Title: Mus musculus OTU domain-containing protein 1 (Otud1) [Q9CUB6]

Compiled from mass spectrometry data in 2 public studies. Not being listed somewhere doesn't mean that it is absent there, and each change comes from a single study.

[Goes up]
mouse EPP2 pancreatic cancer cells with doxycycline-induced Cas9 | Elp3 knockout vs control, both with 50 nM rapamycin | 2.1× (n=5)
mouse EPP2 pancreatic cancer cells with doxycycline-induced Cas9 | 50 nM rapamycin (40 h) vs DMSO in Ctu1 knockout cells | 1.9× (n=5)

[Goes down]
primary B cells from mouse lymph nodes | MYCi361 vs untreated, both activated | 3.8× (n=3)
CD19+ B cells sorted from lymph nodes of adult C57BL/6 mice | LPS and IL-4 (24 h) vs naive | 3.7× (n=3)
B cells purified from lymph nodes of adult C57BL/6 mice | anti-CD40 (40 h) vs naive | 9× (n=3)
B cells purified from lymph nodes of adult C57BL/6 mice | anti-CD40 + IL-4 (40 h) vs naive | 3× (n=3)
B cells purified from lymph nodes of adult C57BL/6 mice | anti-IgM (40 h) vs naive | 5.2× (n=3)
B cells purified from lymph nodes of adult C57BL/6 mice | anti-IgM + anti-CD40 (40 h) vs naive | 13× (n=3)